TRAPPC5, Trafficking protein particle complex subunit 5, Homo sapiens [Q8IUR0] (entries 1 to 232 of 465)

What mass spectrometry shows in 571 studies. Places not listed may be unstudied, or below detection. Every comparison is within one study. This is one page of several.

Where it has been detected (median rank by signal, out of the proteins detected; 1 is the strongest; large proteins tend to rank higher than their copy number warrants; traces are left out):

- NCI-H660 cells; #1600 of 9500 (1 study)
- IMR-90 cells; #1600 of 7500 (1 study)
- vertebra bone marrow; #1400 of 5400 (1 study)
- meninges; #1100 of 3100 (1 study)
- skull; #1400 of 4200 (2 studies, 990 to 1700)
- differentiated neural progenitor cells; #1700 of 5900 (1 study)
- pancreatic islets; #1800 of 6900 (1 study)
- substantia nigra; #1600 of 5200 (1 study)
- myotubes; #1600 of 4800 (1 study)
- H460 cells; #1900 of 6500 (1 study)
- rectal cancer; #1500 of 4000 (1 study)
- Purkinje cells; #1400 of 3400 (1 study)
- olfactory bulb; #1400 of 3300 (1 study)
- pelvis; #1800 of 5400 (1 study)
- Burkitt lymphoma tumor; #1700 of 4900 (1 study)
- vertebra; #1900 of 5700 (1 study)
- SNU-387 cells; #2000 of 6300 (2 studies, 1700 to 2300)
- iPSC-derived microglia; #2000 of 6500 (3 studies, 1800 to 2900)
- bone marrow mesenchymal stem cells; #2100 of 7100 (1 study)
- skin fibroblasts; #1900 of 5700 (3 studies, 1500 to 2900)
- breast tumor; #1900 of 5400 (2 studies, 1200 to 2500)
- osteoblasts; #2100 of 7100 (1 study)
- iPSC-derived dopaminergic neurons; #2400 of 8800 (1 study)
- melanoma; #2200 of 7300 (3 studies, 1900 to 3700)
- pelvis bone marrow; #2000 of 5500 (1 study)
- SaOS-2 cells; #2000 of 5400 (2 studies, 1500 to 2500)
- QBI-293 cells; #2300 of 7000 (1 study)
- perirhinal cortex; #1900 of 4900 (1 study)
- olfactory mucosa; #1600 of 3300 (1 study)
- skin organoid epidermis; #2300 of 7100 (1 study)
- exocrine pancreas; #2300 of 6700 (1 study)
- kidney; #1700 of 3500 (2 studies, 1500 to 1800)
- brainstem; #1800 of 4000 (1 study)
- 22Rv1 cells; #2200 of 6000 (5 studies, 2000 to 3000)
- osteosarcoma cells; #2400 of 7100 (1 study)
- macrophages; #1700 of 3600 (2 studies, 1200 to 2200)
- MV4-11 cells; #2400 of 6700 (5 studies, 1400 to 3400)
- sperm; #2000 of 4500 (6 studies, 1000 to 2400)
- LNCaP cells; #2400 of 6600 (3 studies, 1900 to 2700)
- THP-1 macrophages; #2200 of 5500 (7 studies, 1600 to 3400)
- Jurkat cells; #2400 of 6800 (11 studies, middle half 1900 to 2900)
- colon goblet cells; #2400 of 6800 (1 study)
- RCC4 cells; #2400 of 6300 (1 study)
- HT-1080 cells; #2700 of 8200 (3 studies, 2500 to 4500)
- intermediate monocytes; #2000 of 4100 (1 study)
- left ventricle myocardium; #1600 of 2800 (1 study)
- cardiac endothelial cells; #2800 of 8400 (1 study)
- pheochromocytoma cells; #1900 of 3600 (1 study)
- blood outgrowth endothelial cells; #2800 of 8300 (1 study)
- blood neutrophils; #2000 of 4000 (6 studies, 960 to 2300)
- interventricular septum; #2300 of 5400 (1 study)
- thoracic aorta; #2600 of 6800 (1 study)
- microglia; #2700 of 7200 (1 study)
- lymphoma cell lines; #3000 of 9100 (1 study)
- cerebellum; #2000 of 3800 (2 studies, 1600 to 2300)
- MDA-MB-415 cells; #2000 of 4000 (1 study)
- CD8+ CAR-T cells; #2500 of 6400 (1 study)
- lung adenocarcinoma cells; #2700 of 7100 (2 studies, 2500 to 2900)
- HMy2.C1R cells; #2800 of 7700 (1 study)
- ABC-1 cells; #1800 of 3300 (1 study)
- induced neurons; #2800 of 7600 (3 studies, 2000 to 4800)
- BT-474 cells; #2500 of 5800 (4 studies, 2100 to 2800)
- LGG275 astrocytoma cells; #2300 of 5300 (1 study)
- NT2-D1 cells; #2300 of 4800 (1 study)
- dentate gyrus; #2300 of 4900 (1 study)
- iPSC-derived midbrain dopaminergic neurons; #2700 of 6800 (2 studies, 1800 to 3600)
- heart; #2100 of 4200 (1 study)
- epidermis; #1700 of 2600 (1 study)
- lung endothelial cells; #3000 of 8500 (1 study)
- endothelial colony forming cells; #3000 of 8300 (1 study)
- induced pluripotent stem cells; #2900 of 7800 (11 studies, middle half 2500 to 3800)
- cerebral cortex; #2500 of 5500 (2 studies, 1200 to 3700)
- chronic lymphocytic leukemia cells; #2100 of 4000 (2 studies)
- aortic endothelial cells; #3100 of 8600 (1 study)
- OECM-1 cells; #2700 of 6700 (1 study)
- AML cells; #2600 of 6200 (2 studies, 2300 to 2900)
- brain endothelial cells; #3100 of 8500 (1 study)
- SK-N-BE(2) cells; #2900 of 7600 (1 study)
- monocytes (Homo sapiens with Zika virus); #1800 of 2800 (1 study)
- transplanted colon organoids; #2800 of 6700 (1 study)
- neural progenitor cells; #2700 of 6500 (2 studies, 2500 to 3000)
- pancreas; #2500 of 5400 (2 studies, 2300 to 2600)
- dermal fibroblasts; #2600 of 5800 (3 studies, 2500 to 3000)
- giant cell tumor of bone cells; #2800 of 7000 (1 study)
- 293T cells; #2900 of 7600 (1 study)
- skeletal muscle; #2000 of 3600 (2 studies, 1300 to 2700)
- temporal cortex; #2400 of 4800 (2 studies, 2000 to 2700)
- monocytes; #1800 of 2800 (1 study)
- 293T cells (Homo sapiens with Severe acute respiratory syndrome coronavirus 2); #3000 of 7600 (1 study)
- iPSC-derived neurons; #2800 of 6900 (5 studies, 2400 to 5300)
- kidney endothelial cells; #3100 of 8500 (1 study)
- neutrophils; #2200 of 4100 (2 studies, 2100 to 2200)
- fibroblasts; #2600 of 5700 (4 studies, 1400 to 4200)
- MCF-7 cells; #2900 of 7000 (12 studies, middle half 2400 to 3500)
- craniopharyngioma; #2500 of 5300 (1 study)
- NCI-H1975 cells; #3100 of 7900 (1 study)
- BT-549 cells; #2900 of 7000 (3 studies, 2500 to 5000)
- T cells; #2500 of 5300 (2 studies, 1700 to 3300)
- PC-3 cells; #2800 of 6600 (8 studies, middle half 2000 to 3400)
- A549 cells (Homo sapiens with Influenza A virus); #3200 of 8600 (3 studies, 2900 to 4800)
- white matter; #2400 of 4700 (2 studies, 1700 to 3100)
- limbal epithelial stem cells; #2200 of 4100 (1 study)
- liver endothelial cells; #3200 of 8400 (1 study)
- trophectoderm-like cells; #3300 of 8600 (1 study)
- hepatic stellate cells; #2800 of 6400 (1 study)
- LPS141 cells; #2900 of 6600 (1 study)
- medulloblastoma; #3200 of 8200 (1 study)
- MOLM-13 cells; #3100 of 7600 (2 studies, 2600 to 3500)
- platelets; #2200 of 3800 (2 studies, 1900 to 2400)
- medulloblastoma tumor; #3200 of 8300 (1 study)
- gingival fibroblasts (Homo sapiens with Human alphaherpesvirus 1); #2500 of 5200 (1 study)
- lung; #3000 of 7300 (4 studies, 2000 to 4500)
- placenta barrier model; #3000 of 7000 (1 study)
- umbilical vein endothelial cells; #2700 of 5900 (3 studies, 2600 to 3000)
- colorectal adenoma; #2600 of 5200 (2 studies, 1900 to 3300)
- U251 cells; #2900 of 6600 (2 studies, 2500 to 3400)
- HCT-15 cells; #2600 of 5400 (1 study)
- HFF-1 cells; #2900 of 6500 (2 studies, 1800 to 4000)
- oral squamous cell carcinoma; #2400 of 4600 (1 study)
- SiHa cells (Homo sapiens with Human papillomavirus type 16); #2300 of 3900 (1 study)
- 2-cell embryo; #2800 of 6100 (1 study)
- HCT116 cells; #3100 of 7200 (13 studies, middle half 2800 to 4400)
- fibroblasts (Homo sapiens with human cytomegalovirus); #3000 of 6600 (1 study)
- Tig120 fibroblasts; #2100 of 3500 (1 study)
- liver metastasis; #3100 of 7000 (1 study)
- A2780 cells; #3100 of 7300 (3 studies, 2500 to 3500)
- telencephalic organoids; #2800 of 5900 (1 study)
- HT-29 cells; #3500 of 9100 (3 studies, 2800 to 4800)
- OV81.2 cells; #3100 of 7200 (1 study)
- BLM cells; #3200 of 7700 (1 study)
- Merkel cell carcinoma xenograft tumor (Homo sapiens with Mus musculus); #3800 of 11000 (1 study)
- pancreatic neuroendocrine neoplasm; #3100 of 7000 (1 study)
- liver sinusoidal endothelial cells; #3100 of 6800 (1 study)
- HL-60 cells; #2800 of 5700 (3 studies, 2500 to 3300)
- T47D cells; #2800 of 5600 (5 studies, 2500 to 3000)
- leukemic stem/progenitor cells; #3300 of 7800 (1 study)
- HUVEC; #3000 of 6500 (5 studies, 2000 to 3300)
- T24 cells; #3300 of 7700 (2 studies, 3200 to 3400)
- SEM cells; #3400 of 8100 (1 study)
- granulosa cells; #2800 of 5700 (1 study)
- SK-BR-3 cells; #2800 of 5600 (1 study)
- hepatic progenitor cells; #2200 of 3400 (1 study)
- bone marrow stromal stem cells; #2300 of 3700 (1 study)
- iPSC-derived endothelial cells; #3100 of 6700 (1 study)
- MDA-MB-231-LM2 cells; #2800 of 5600 (1 study)
- A431 cells; #3400 of 8000 (2 studies, 3100 to 3700)
- monocyte-derived macrophages; #2900 of 5700 (4 studies, 2300 to 3400)
- prostate cancer cells; #3700 of 9600 (1 study)
- stratum corneum; #2300 of 3500 (1 study)
- brain microvascular endothelial cells; #2700 of 4900 (5 studies, 1500 to 3000)
- HEK293 cells; #3200 of 7200 (22 studies, middle half 2600 to 3800)
- colon organoids; #3300 of 7500 (1 study)
- iPSC-derived macrophages; #2800 of 5300 (3 studies, 2200 to 3500)
- OPM-2 cells; #3400 of 8100 (1 study)
- SK-OV-3 cells; #2700 of 4900 (2 studies, 2000 to 3400)
- iPSC-derived cardioids; #2600 of 4600 (1 study)
- Hs 578T cells; #2900 of 5500 (1 study)
- GAMG cells; #3300 of 7400 (1 study)
- occipital cortex; #2400 of 3800 (1 study)
- Panc-1 cells; #3100 of 6600 (5 studies, 2800 to 4800)
- endometrium; #2400 of 4000 (1 study)
- A549 cells (Homo sapiens with Influenza B virus); #2800 of 5300 (1 study)
- hematopoietic stem cells; #2300 of 3500 (1 study)
- keratinocytes; #2500 of 4000 (1 study)
- ChiPS4 cells; #2400 of 3900 (1 study)
- THP-1 cells; #3100 of 6100 (4 studies, 2100 to 3900)
- RKO cells; #3300 of 7000 (5 studies, 1100 to 3700)
- articular chondrocytes; #3400 of 7200 (1 study)
- MEG-01 cells; #3400 of 7300 (2 studies, 3000 to 3700)
- DLD-1 cells; #3700 of 8900 (3 studies, 3500 to 4500)
- tonsil; #2800 of 5000 (1 study)
- low-density neutrophils; #2300 of 3200 (1 study)
- iPS cells; #2500 of 3800 (4 studies, 2200 to 3200)
- entorhinal cortex; #2800 of 4800 (1 study)
- MCF10A cells; #3400 of 7200 (5 studies, 1800 to 4200)
- mesenchymal stem cells; #3300 of 6800 (1 study)
- H4 neuroglioma cells; #2300 of 3500 (1 study)
- hepatocyte-like cells; #2300 of 3300 (1 study)
- double-positive cells; #3000 of 5800 (1 study)
- peripheral blood mononuclear cells; #3100 of 6100 (4 studies, 1400 to 4200)
- SK-MEL-28 cells; #3300 of 7000 (2 studies, 1900 to 4800)
- coronary artery endothelial cells; #2800 of 4800 (1 study)
- K562 cells; #3100 of 6200 (16 studies, middle half 2600 to 3500)
- SK-MEL-2 cells; #3200 of 6600 (1 study)
- germinal vesicle oocytes; #3100 of 6000 (1 study)
- intestinal epithelial cell monolayers; #3000 of 5500 (1 study)
- MelJuSo cells; #3300 of 6700 (1 study)
- cultured cancer cells; #3700 of 8300 (1 study)
- THP-1 macrophages (Homo sapiens with Vaccinia virus); #3400 of 7200 (1 study)
- UT-7 cells; #3100 of 5900 (1 study)
- T-ALL cells; #3500 of 7500 (1 study)
- SET-2 cells; #3100 of 5900 (1 study)
- MIA PaCa-2 cells; #3100 of 5600 (6 studies, 2800 to 3800)
- SK-MEL-147 cells; #3600 of 8000 (1 study)
- RPMI-8226 cells; #3200 of 6200 (2 studies)
- CHME3 cells; #2500 of 3800 (1 study)
- skin tumor; #3300 of 6500 (1 study)
- CD4+ CAR-T cells; #2900 of 5100 (1 study)
- Huh7 cells; #3600 of 7900 (6 studies, 3000 to 6000)
- primary hepatocytes; #3000 of 5400 (2 studies, 2500 to 3500)
- luminal progenitor cells; #3100 of 5800 (1 study)
- embryonic stem cells; #3700 of 8100 (4 studies, 2300 to 5500)
- hepatocytes; #2800 of 4800 (2 studies, 2600 to 3100)
- SKM-1 cells; #3200 of 6000 (1 study)
- neurons; #3100 of 5800 (1 study)
- cholangiocytes; #3600 of 7500 (1 study)
- stem cell-derived cerebral organoids; #3100 of 5600 (1 study)
- GP2d cells; #3300 of 6200 (1 study)
- pericytes; #3300 of 6500 (1 study)
- Kasumi-1 cells; #2900 of 5000 (2 studies, 2100 to 3800)
- Calu-3 cells (Homo sapiens with Severe acute respiratory syndrome coronavirus 2); #3600 of 7400 (3 studies, 3200 to 4500)
- skin; #2900 of 4800 (3 studies, 2500 to 3500)
- mobilized peripheral blood CD34+ cells; #3800 of 8300 (1 study)
- JHOC-5 cells; #3400 of 6900 (2 studies, 3000 to 3900)
- NCI-H2030 cells; #3100 of 5600 (2 studies)
- SUM159PT cells; #3100 of 5600 (4 studies, 2600 to 3500)
- EBC-1 cells; #3500 of 7100 (1 study)
- skeletal muscle myotubes; #2500 of 3600 (1 study)
- heart left ventricle; #3400 of 6800 (2 studies, 3300 to 3600)
- liver; #3100 of 5600 (5 studies, 1800 to 4500)
- OCI-AML3 cells; #3000 of 5200 (2 studies, 2200 to 3800)
- MUTZ-3 cells; #2700 of 4200 (1 study)
- iPSC-derived cardiomyocytes; #3400 of 6500 (3 studies, 2300 to 4500)
- iPSC-derived retinal pigment epithelium; #3600 of 7600 (1 study)
- Ramos cells; #3100 of 5500 (4 studies, 2600 to 4600)
- SNU-C5 cells (Homo sapiens with Escherichia coli); #4000 of 9100 (1 study)
- T-REx-293 cells; #3500 of 7100 (2 studies, 3100 to 4000)
- HEK293T cells; #3300 of 6300 (21 studies, middle half 2300 to 3500)
- TT cells; #3800 of 8100 (1 study)
- T2 cells; #2900 of 4700 (1 study)
- MM.1S cells; #3200 of 5900 (7 studies, 2500 to 4000)
- liver spheroids; #3200 of 5900 (1 study)